**Bacteroides thetaiotaomicron BT_2046 – Putative cardiolipin synthetase**

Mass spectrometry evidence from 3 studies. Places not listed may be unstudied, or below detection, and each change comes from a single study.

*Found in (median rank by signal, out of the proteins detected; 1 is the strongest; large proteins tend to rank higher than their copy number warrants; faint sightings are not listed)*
- cultured cells: rank 1100 of 1900 (1 study)

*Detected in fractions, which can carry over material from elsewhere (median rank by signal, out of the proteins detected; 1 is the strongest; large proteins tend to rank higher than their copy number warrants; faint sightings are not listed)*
- cultured cells, membranes: rank 740 of 3200 (1 study)

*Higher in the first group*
- BT1221 (G6PDH) deletion vs wild type [whole cells of Bacteroides thetaiotaomicron VPI-5482]: 4.8× (n=6)
- rokA (glucokinase) deletion vs wild type [whole cells of Bacteroides thetaiotaomicron VPI-5482]: 4.8× (n=5)
- rokA deletion in ppGpp0 background vs ppGpp0 alone [whole cells of Bacteroides thetaiotaomicron VPI-5482]: 1.9× (n=6)

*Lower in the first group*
- ppGpp0 in rokA deletion vs rokA deletion alone [whole cells of Bacteroides thetaiotaomicron VPI-5482]: 1.9× (n=5)